Danio rerio NMI – N-myc (and STAT) interactor

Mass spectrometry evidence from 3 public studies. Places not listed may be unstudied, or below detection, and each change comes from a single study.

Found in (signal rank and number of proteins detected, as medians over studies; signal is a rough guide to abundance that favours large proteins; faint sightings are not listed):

atrium: rank 2000 of 5300 (1 study)
sperm: rank 2100 of 4700 (1 study)
ventricle: rank 2200 of 5000 (1 study)
liver: rank 2700 of 5200 (1 study)